## Plasmodium falciparum PF3D7_0320800 (ATP-dependent RNA helicase DDX6)

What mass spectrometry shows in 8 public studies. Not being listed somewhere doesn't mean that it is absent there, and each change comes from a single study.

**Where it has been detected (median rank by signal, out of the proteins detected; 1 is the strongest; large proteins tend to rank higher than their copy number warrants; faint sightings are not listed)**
- cultured cells; #270 of 3800 (2 studies, 160 to 380)
- stage V gametocytes; #220 of 2300 (1 study)
- gametocytes; #430 of 4300 (1 study)
- asexual blood stage (Plasmodium falciparum with Homo sapiens); #850 of 5900 (1 study)
- cultured cells (Plasmodium falciparum with Homo sapiens); #640 of 2500 (1 study)

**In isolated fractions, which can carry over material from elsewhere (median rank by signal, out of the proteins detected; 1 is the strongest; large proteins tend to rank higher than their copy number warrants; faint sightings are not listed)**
- gametocytes, 45-60% sucrose fraction; #210 of 1700 (1 study)
- gametocytes, 35-45% sucrose fraction; #310 of 1700 (1 study)
- gametocytes, 25-35% sucrose fraction; #360 of 1600 (1 study)

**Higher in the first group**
- DPL deletion vs wild type, day 9, in Plasmodium falciparum IGP2 gametocytes in cultured human red blood cells: 1.5x (n=4)

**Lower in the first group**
- GID2 knockout vs wild type, in Plasmodium falciparum parasites in cultured human red blood cells, whole cell lysate: 1.8x (n=5)
- GD1 knockout vs wild type, day 3, in Plasmodium falciparum gametocytes in cultured human red blood cells: 2.3x (n=5)
- GD1 knockout vs wild type, day 5, in Plasmodium falciparum gametocytes in cultured human red blood cells: 4.4x (n=5)

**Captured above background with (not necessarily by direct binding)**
- Md1-TurboID with biotin vs untagged wild type, in streptavidin pull-downs from Plasmodium falciparum NF54 gametocytes: 3.6x (n=3)
- PfSAMS-GFP-BirA pull-down vs wild-type NF54 control pull-down, in streptavidin pull-downs from schizont-stage Plasmodium falciparum NF54 parasites cultured in human erythrocytes: 2.8x (n=3)